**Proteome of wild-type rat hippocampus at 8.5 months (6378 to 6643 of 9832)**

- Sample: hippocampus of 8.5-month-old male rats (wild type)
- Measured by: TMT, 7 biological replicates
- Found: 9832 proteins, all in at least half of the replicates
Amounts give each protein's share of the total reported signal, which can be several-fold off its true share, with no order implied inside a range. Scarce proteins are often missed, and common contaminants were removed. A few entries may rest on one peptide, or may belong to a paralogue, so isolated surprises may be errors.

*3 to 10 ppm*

| Gene | Protein name |
| --- | --- |
| Aaas | Aladin |
| Abcc9 | ATP-binding cassette sub-family C member 9 |
| Abcg1 |  |
| Adarb1 | Adenosine deaminase, RNA-specific, B1 |
| Adcyap1 | Pituitary adenylate cyclase-activating polypeptide |
| Aifm2 | Ferroptosis suppressor protein 1 |
| Akap11 | A-kinase anchoring protein 11 |
| Akap3 | A-kinase anchoring protein 3 |
| Alg10b | Dol-P-Glc:Glc(2)Man(9)GlcNAc(2)-PP-Dol alpha-1,2-glucosyltransferase |
| Alkbh3 | Alpha-ketoglutarate-dependent dioxygenase alkB homolog 3 |
| Aox4 | Aldehyde oxidase 4 |
| Ap1ar | Adaptor-related protein complex 1 associated regulatory protein |
| Ap4e1 | AP-4 complex subunit epsilon |
| Arhgap10 | Rho GTPase activating protein 10 |
| Arhgef25 | Rho guanine nucleotide exchange factor 25 |
| Arhgef4 | Rho guanine nucleotide exchange factor 4 |
| Armcx4 | Armadillo repeat containing, X-linked 4 |
| Asap1 | ArfGAP with SH3 domain, ankyrin repeat and PH domain 1 |
| Atp5mc2 |  |
| Atp7b | Copper-transporting ATPase 2 |
| B3gat1 | Galactosylgalactosylxylosylprotein 3-beta-glucuronosyltransferase 1 |
| Bbs5 |  |
| Bcl11a | BCL11 transcription factor A |
| Bfar | Bifunctional apoptosis regulator |
| Btaf1 | B-TFIID TATA-box binding protein associated factor 1 |
| C17h5orf24 | Similar to human chromosome 5 open reading frame 24 |
| C2cd2 |  |
| Cacna1h | Calcium voltage-gated channel subunit alpha1 H |
| Caly | Neuron-specific vesicular protein calcyon |
| Cd320 | CD320 antigen |
| Cdh12 | Cadherin-12 |
| Cdh18 | Cadherin 18 |
| Cdip1 | Cell death-inducing p53-target protein 1 |
| Cdk19 | cyclin-dependent kinase |
| Cdk2 | Cyclin-dependent kinase 2 |
| Cers4 | Ceramide synthase 4 |
| Cgn | Cingulin |
| Clptm1l | Lipid scramblase CLPTM1L |
| Cndp1 | Beta-Ala-His dipeptidase |
| Cnih3 | Protein cornichon homolog 3 |
| Cobl | Protein cordon-bleu |
| Cpne9 | Copine-9 |
| Cstf2t |  |
| Ctdnep1 | CTD nuclear envelope phosphatase 1 |
| Ctsc | Dipeptidyl peptidase 1 |
| Cux1 | Homeobox protein cut-like 1 |
| Cwc22 | Pre-mRNA-splicing factor CWC22 homolog |
| Cyhr1 |  |
| Cyp2s1 | Cytochrome P450 |
| Cystm1 | Cysteine-rich and transmembrane domain-containing protein 1 |
| Dbndd2 |  |
| Ddb2 | DNA damage-binding protein 2 |
| Ddx31 | ATP-dependent RNA helicase |
| Dennd6b | DENN domain containing 6B |
| Dera | deoxyribose-phosphate aldolase |
| Desi1 | Desumoylating isopeptidase 1 |
| Deup1 | Deuterosome assembly protein 1 |
| Dhfr | Dihydrofolate reductase |
| Dhrs11 | Dehydrogenase/reductase SDR family member 11 |
| Dipk2a | Divergent protein kinase domain 2A |
| Dnah8 | Dynein, axonemal, heavy chain 8 |
| Dnajc2 | DnaJ homolog subfamily C member 2 |
| Dner | Delta and Notch-like epidermal growth factor-related receptor |
| Dph6 | Diphthine--ammonia ligase |
| Drp2 | Dystrophin-related protein 2 |
| Duox2 | NAD(P)H oxidase (H2O2-forming) |
| Dym | Dymeclin |
| Dzip1 |  |
| Ebna1bp2 | EBNA1 binding protein 2 |
| Eef1akmt2 | EEF1A lysine methyltransferase 2 |
| Eeig1 | Estrogen-induced osteoclastogenesis regulator 1 |
| Emilin2 | EMILIN-2 |
| Eno3 | Beta-enolase |
| Enpp1 | Ectonucleotide pyrophosphatase/phosphodiesterase family member 1 |
| Ercc1 | ERCC excision repair 1, endonuclease non-catalytic subunit |
| Ercc2 | DNA 5'-3' helicase |
| Ercc3 | General transcription and DNA repair factor IIH helicase/translocase subunit XPB |
| Ercc5 | ERCC excision repair 5, endonuclease |
| Esam |  |
| Esf1 | ESF1 homolog |
| Exosc6 | Exosome complex component MTR3 |
| F11r | Junctional adhesion molecule A |
| Fam107b | Family with sequence similarity 107, member B |
| Fam227b | Protein FAM227B |
| Farp2 | FERM, ARHGEF and pleckstrin domain-containing protein 2 |
| Fbxo30 | F-box only protein 30 |
| Fgfr3 | Fibroblast growth factor receptor |
| Foxj3 | Forkhead box J3 |
| Frs2 |  |
| Ftsj1 | Putative tRNA (cytidine(32)/guanosine(34)-2'-O)-methyltransferase |
| Fyco1 | FYVE and coiled-coil domain-containing protein 1 |
| Gaa | Lysosomal alpha-glucosidase |
| Galnt9 | Polypeptide N-acetylgalactosaminyltransferase |
| Gan | Gigaxonin |
| Gfy | Golgi-associated, olfactory signaling regulator |
| Gjb1 | Gap junction beta-1 protein |
| Gnl3l | G protein nucleolar 3 like |
| Gpr155 | G protein-coupled receptor 155 |
| Grm8 | Glutamate metabotropic receptor 8 |
| Grwd1 | Glutamate-rich WD repeat-containing protein 1 |
| Gtf2a1 | Transcription initiation factor IIA subunit 1 |
| Hdhd2 | Haloacid dehalogenase-like hydrolase domain-containing protein 2 |
| Heca | Hdc homolog, cell cycle regulator |
| Hist2h2be |  |
| Hmbox1 | Homeobox-containing protein 1 |
| Ibtk | Inhibitor of Bruton tyrosine kinase |
| Ifit2 | Interferon-induced protein with tetratricopeptide repeats 2 |
| Inhca | Inhibitor of carbonic anhydrase |
| Irf2bp2 |  |
| Irf3 | Interferon regulatory factor 3 |
| Itfg2 | Integrin alpha FG-GAP repeat containing 2 |
| Itgbl1 | Integrin beta-like protein 1 |
| Itpkc | Inositol-trisphosphate 3-kinase C |
| Itprid2 | ITPR interacting domain containing 2 |
| Ivl | Involucrin |
| Kdelr1 | ER lumen protein-retaining receptor 1 |
| Klhl2 | Kelch-like protein 2 |
| Kri1 |  |
| Lbh |  |
| Ldb1 | LIM domain binding 1 |
| Leo1 | RNA polymerase-associated protein LEO1 |
| Lhfpl4 | LHFPL tetraspan subfamily member 4 protein |
| LOC103690035 |  |
| LOC103694870 |  |
| Lpar1 | Lysophosphatidic acid receptor 1 |
| Lrrk2 | non-specific serine/threonine protein kinase |
| Lypd1 | Ly6/PLAUR domain-containing protein 1 |
| Lyrm2 | LYR motif-containing protein 2 |
| Map3k12 | Mitogen-activated protein kinase kinase kinase 12 |
| Map3k2 | mitogen-activated protein kinase kinase kinase |
| Mapk4 | Mitogen-activated protein kinase 4 |
| Masp1 | MBL associated serine protease 1 |
| Mef2d | Myocyte enhancer factor 2D |
| Mepce | RNA methyltransferase |
| Mettl21a | Protein N-lysine methyltransferase METTL21A |
| Mettl22 | Methyltransferase 22, Kin17 lysine |
| Mfsd10 | Major facilitator superfamily domain containing 10 |
| Mospd1 | Motile sperm domain-containing protein 1 |
| Mpv17 | Mitochondrial inner membrane protein Mpv17 |
| Mrpl14 | Large ribosomal subunit protein uL14m |
| Mrpl18 |  |
| Mrpl32 | Large ribosomal subunit protein bL32m |
| Mrpl34 | Large ribosomal subunit protein bL34m |
| Mrpl52 | Large ribosomal subunit protein mL52 |
| Mrps21l |  |
| Mrps24 |  |
| Mtcl1 | Microtubule crosslinking factor 1 |
| Mtmr14 | Myotubularin related protein 14 |
| Ncf1 | Neutrophil cytosolic factor 1 |
| Nkiras2 | NF-kappa-B inhibitor-interacting Ras-like protein 2 |
| Nlrc4 | NLR family CARD domain-containing protein 4 |
| Nprl2 | NPR2-like, GATOR1 complex subunit |
| Nprl3 | GATOR complex protein NPRL3 |
| Ntmt1 | N-terminal Xaa-Pro-Lys N-methyltransferase 1 |
| Osbpl10 | Oxysterol-binding protein |
| Ostc | Oligosaccharyltransferase complex subunit OSTC |
| Otulinl | Inactive ubiquitin thioesterase OTULINL |
| P2ry12 | P2Y purinoceptor 12 |
| Pank1 | pantothenate kinase |
| Panx1 | Pannexin-1 |
| Parp3 |  |
| Pcbp2 | Pcbp2 protein |
| Pcdhga10 |  |
| Pcnx1 | Pecanex-like protein 1 |
| Phax | Phosphorylated adapter RNA export protein |
| Phf3 | PHD finger protein 3 |
| Phip | Pleckstrin homology domain interacting protein |
| Pitpnm3 | Membrane-associated phosphatidylinositol transfer protein 3 |
| Pkib | cAMP-dependent protein kinase inhibitor beta |
| Pla2g12a | Group XIIA secretory phospholipase A2 |
| Plekhb2 | Pleckstrin homology domain containing B2 |
| Plpp6 | Polyisoprenoid diphosphate/phosphate phosphohydrolase PLPP6 |
| Plxdc1 | Plexin domain containing 1 |
| Poli | DNA polymerase iota |
| Polr2j | RNA polymerase II subunit J |
| Pom121 | Nuclear envelope pore membrane protein POM 121 |
| Pou3f1 | POU domain, class 3, transcription factor 1 |
| Ppil2 | RING-type E3 ubiquitin-protein ligase PPIL2 |
| Prkd1 | Serine/threonine-protein kinase D1 |
| Prorp | Mitochondrial ribonuclease P catalytic subunit |
| Prorsd1 |  |
| Prps1 | Ribose-phosphate pyrophosphokinase 1 |
| Prr3 | Proline-rich protein 3 |
| Psme4 | Proteasome activator complex subunit 4 |
| Ptprb | protein-tyrosine-phosphatase |
| Ptprj | Receptor-type tyrosine-protein phosphatase eta |
| Pts | 6-pyruvoyl tetrahydrobiopterin synthase |
| Pycard | PYD and CARD domain containing |
| Rab3il1 | Guanine nucleotide exchange factor for Rab-3A |
| Rac2 | small monomeric GTPase |
| Rbm12b | RNA binding motif protein 12B |
| Rbm33 | RNA-binding protein 33 |
| Rbms3 | RNA binding motif, single stranded interacting protein 3 |
| Rcbtb2 | RCC1 and BTB domain-containing protein 2 |
| Rel | REL proto-oncogene, NF-kB subunit |
| Rfc2 | Replication factor C subunit 2 |
| Rims4 |  |
| Rlf | RLF zinc finger |
| Rps27 | Small ribosomal subunit protein eS27 |
| Rundc3b | RUN domain-containing protein 3B |
| S1pr5 | Sphingosine 1-phosphate receptor 5 |
| Sdc2 |  |
| Sdc3 | Syndecan |
| Sdhaf1 | Succinate dehydrogenase assembly factor 1, mitochondrial |
| Setd6 | N-lysine methyltransferase SETD6 |
| Sf3b6 | Splicing factor 3B, subunit 6 |
| Sh3bp5l |  |
| Smarcd2 | SWI/SNF-related matrix-associated actin-dependent regulator of chromatin subfamily D member 2 |
| Smyd2 | N-lysine methyltransferase SMYD2 |
| Snrnp27 | U4/U6.U5 small nuclear ribonucleoprotein 27 kDa protein |
| Snx24 | Sorting nexin-24 |
| Snx8 | Sorting nexin-8 |
| Sox6 | Transcription factor SOX-6 |
| Spryd3 | SPRY domain containing 3 |
| Srsf9 | Serine/arginine-rich splicing factor 9 |
| Ssna1 | SS nuclear autoantigen 1 |
| Stag1 | Cohesin subunit SA |
| Stard3nl | STARD3 N-terminal like |
| Stk16 | Serine/threonine-protein kinase 16 |
| Sult5a1 | Sulfotransferase |
| Sytl1 | Synaptotagmin-like protein 1 |
| Tafa2 |  |
| Tapbpl |  |
| Ten1 | TEN1 subunit of CST complex |
| Timmdc1 | Complex I assembly factor TIMMDC1, mitochondrial |
| Tmem130 | Transmembrane protein 130 |
| Tmem181 | RGD1566403 protein |
| Tmem259 | Transmembrane protein 259 |
| Tmem67 | Meckelin |
| Tmprss13 | Tmprss13 protein |
| Tprn | Taperin |
| Trafd1 | TRAF-type zinc finger domain-containing protein 1 |
| Tram1l1 |  |
| Trmt5 | tRNA (guanine(37)-N1)-methyltransferase |
| Tspan5 | Tetraspanin-5 |
| Ttc21b | Tetratricopeptide repeat protein 21B |
| Ttc33 |  |
| Ttll1 | Polyglutamylase complex subunit TTLL1 |
| Tulp3 | Tubby-like protein |
| Uaca | Uveal autoantigen with coiled-coil domains and ankyrin repeats |
| Ubtd1 | Ubiquitin domain-containing protein 1 |
| Ufsp1 |  |
| Uhrf2 | E3 ubiquitin-protein ligase UHRF |
| Unkl | Unk like zinc finger |
| Usp33 | Ubiquitin carboxyl-terminal hydrolase |
| Uvssa | UV-stimulated scaffold protein A |
| Vamp4 |  |
| Vamp8 | Vesicle-associated membrane protein 8 |
| Vma21 | Vacuolar ATPase assembly factor VMA21 |
| Vom2r71 |  |
| Wwc2 | WW and C2 domain containing 2 |
| Yap1 |  |
| Ybey | Endoribonuclease YbeY |
| Yeats4 |  |
| Yipf3 | Protein YIPF3 |
| Zc3h7a |  |
| Zdbf2 | Zinc finger, DBF-type containing 2 |
| Zdhhc6 | Palmitoyltransferase |
| Zfand5 | AN1-type zinc finger protein 5 |
| Zfhx3 |  |
| Zfp106 | Zinc finger protein 106 |
| Zfp449 | Zinc finger protein 449 |
| Zhx2 | Zinc fingers and homeoboxes protein 2 |
| Znf22 | Zinc finger protein 22 |
| Zrsr2-ps1 | Zinc finger (CCCH type), RNA binding motif and serine/arginine rich 1 |
| Zzz3 | Zinc finger, ZZ-type containing 3 |